**Phosphosite changes after 1 h rapamycin in human A549 cells**

A549 lung adenocarcinoma cells in full DMEM were treated for 1 h with rapamycin or left untreated, and phosphopeptides were compared by SILAC. Rapamycin binds FKBP12 and partially inhibits mTORC1, blocking some of its substrates more strongly than others.

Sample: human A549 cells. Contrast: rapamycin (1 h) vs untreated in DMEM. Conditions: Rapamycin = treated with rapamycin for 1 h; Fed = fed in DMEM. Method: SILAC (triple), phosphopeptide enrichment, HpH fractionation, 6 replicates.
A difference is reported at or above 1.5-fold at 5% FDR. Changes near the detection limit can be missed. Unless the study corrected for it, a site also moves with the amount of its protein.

Of 25566 phosphorylation sites tested, 16 were higher and 36 lower in “Rapamycin” than in “Fed”.

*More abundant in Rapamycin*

| gene name | site | accession | protein name | fold | consistent replicates |
| --- | --- | --- | --- | --- | --- |
| CHD3 | S1525 | Q12873 | Chromodomain-helicase-DNA-binding protein 3 | 4.5-fold | 5/5 |
| CHD9 | S2075 | Q3L8U1 | Chromodomain-helicase-DNA-binding protein 9 | 3.5-fold | 6/6 |
| LARP1 | S847 | Q6PKG0 | La-related protein 1 | 3.4-fold | 6/6 |
| DTL | S425 | Q9NZJ0 | Denticleless protein homolog | 3.4-fold | 6/6 |
| CHAMP1 | S471 | Q96JM3 | Chromosome alignment-maintaining phosphoprotein 1 | 3.2-fold | 6/6 |
| BRD8 | S383 | Q9H0E9 | Bromodomain-containing protein 8 | 3.1-fold | 6/6 |
| ZBTB21 | T431 | Q9ULJ3 | Zinc finger and BTB domain-containing protein 21 | 3-fold | 6/6 |
| PPHLN1 | S197 | Q8NEY8 | Periphilin-1 | 2.9-fold | 6/6 |
| ATRX | S594 | P46100 | Transcriptional regulator ATRX | 2.8-fold | 6/6 |
| CHAMP1 | S472 | Q96JM3 | Chromosome alignment-maintaining phosphoprotein 1 | 2.7-fold | 6/6 |
| EP400 | S1728 | Q96L91 | E1A-binding protein p400 | 2.6-fold | 6/6 |
| MYBBP1A | S1159 | Q9BQG0 | Myb-binding protein 1A | 2.5-fold | 6/6 |
| PDS5B | S1162 | Q9NTI5 | Sister chromatid cohesion protein PDS5 homolog B | 2.5-fold | 6/6 |
| BAHD1 | S180 | Q8TBE0 | Bromo adjacent homology domain-containing 1 protein | 2.5-fold | 6/6 |
| EIF4G1 | S1209 | Q04637 | Eukaryotic translation initiation factor 4 gamma 1 | 2.4-fold | 6/6 |
| ELK1 | S196 | P19419 | ETS domain-containing protein Elk-1 | 2.3-fold | 6/6 |

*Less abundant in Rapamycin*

| gene | site | accession | name | fold | consistent replicates |
| --- | --- | --- | --- | --- | --- |
| RPS6KB1 | S427 | P23443 | Ribosomal protein S6 kinase beta-1 | 32-fold | 6/6 |
| MAF1 | S75 | Q9H063 | Repressor of RNA polymerase III transcription MAF1 homolog | 14-fold | 6/6 |
| HBS1L | S127 | Q9Y450 | HBS1-like protein | 6.1-fold | 6/6 |
| GRB10 | S476 | Q13322 | Growth factor receptor-bound protein 10 | 5.6-fold | 6/6 |
| HBS1L | S67 | Q9Y450 | HBS1-like protein | 5.5-fold | 6/6 |
| UCK2 | S254 | Q9BZX2 | Uridine-cytidine kinase 2 | 5-fold | 5/5 |
| AFF4 | S836 | Q9UHB7 | AF4/FMR2 family member 4 | 4.7-fold | 6/6 |
| PDCD4 | S76 | Q53EL6 | Programmed cell death protein 4 | 4.7-fold | 6/6 |
| SF3B2 | S344 | Q13435 | Splicing factor 3B subunit 2 | 4.6-fold | 5/5 |
| SIPA1L3 | S1440 | O60292 | Signal-induced proliferation-associated 1-like protein 3 | 4.6-fold | 4/4 |
| HDGFL2 | S454 | Q7Z4V5 | Hepatoma-derived growth factor-related protein 2 | 4.4-fold | 6/6 |
| RRN3 | S44 | Q9NYV6 | RNA polymerase I-specific transcription initiation factor RRN3 | 4.2-fold | 6/6 |
| PHF3 | S680 | Q92576 | PHD finger protein 3 | 4.2-fold | 6/6 |
| ZC3H13 | S1364 | Q5T200 | Zinc finger CCCH domain-containing protein 13 | 3.8-fold | 6/6 |
| OBI1 | S526 | Q5W0B1 | ORC ubiquitin ligase 1 | 3.6-fold | 6/6 |
| LYAR | S276 | Q9NX58 | Cell growth-regulating nucleolar protein | 3.6-fold | 6/6 |
| PNISR | S311 | Q8TF01 | Arginine/serine-rich protein PNISR | 3.6-fold | 5/5 |
| C2orf49 | S193 | Q9BVC5 | Ashwin | 3.5-fold | 6/6 |
| MDM2 | S166 | Q00987 | E3 ubiquitin-protein ligase Mdm2 | 3.2-fold | 6/6 |
| AHCTF1 | S2226 | Q8WYP5 | Protein ELYS | 3.2-fold | 6/6 |
| ADNP2 | S1024 | Q6IQ32 | Activity-dependent neuroprotector homeobox protein 2 | 3.2-fold | 6/6 |
| KIF4A | S801 | O95239 | Chromosome-associated kinesin KIF4A | 3.1-fold | 6/6 |
| RICTOR | T1135 | Q6R327 | Rapamycin-insensitive companion of mTOR | 3-fold | 5/5 |
| MYC | S77 | P01106 | Myc proto-oncogene protein | 2.9-fold | 6/6 |
| ARHGEF28 | S758 | Q8N1W1 | Rho guanine nucleotide exchange factor 28 | 2.9-fold | 5/5 |
| PNISR | S290 | Q8TF01 | Arginine/serine-rich protein PNISR | 2.8-fold | 6/6 |
| PRKAA2 | S377 | P54646 | 5'-AMP-activated protein kinase catalytic subunit alpha-2 | 2.7-fold | 6/6 |
| TBC1D5 | S539 | Q92609 | TBC1 domain family member 5 | 2.7-fold | 6/6 |
| APBA2 | S480 | Q99767 | Amyloid-beta A4 precursor protein-binding family A member 2 | 2.6-fold | 6/6 |
| RBM34 | S14 | P42696 | RNA-binding protein 34 | 2.6-fold | 6/6 |
| MTDH | S494 | Q86UE4 | Protein LYRIC | 2.5-fold | 6/6 |
| NFIC | S337 | P08651 | Nuclear factor 1 C-type | 2.4-fold | 6/6 |
| PCBP1 | S264 | Q15365 | Poly(rC)-binding protein 1 | 2.4-fold | 6/6 |
| PCBP2 | S272 | Q15366 | Poly(rC)-binding protein 2 | 2.4-fold | 6/6 |
| ZC3H4 | S1275 | Q9UPT8 | Zinc finger CCCH domain-containing protein 4 | 2.2-fold | 6/6 |
| FOXK2 | S398 | Q01167 | Forkhead box protein K2 | 2.1-fold | 6/6 |

The decreases include known rapamycin-sensitive mTORC1 targets: S6 kinase 1 S427, MAF1 S75, GRB10 S476, PDCD4 S76 and RRN3 S44. Few sites change overall, in keeping with a selective drug rather than broad nutrient loss.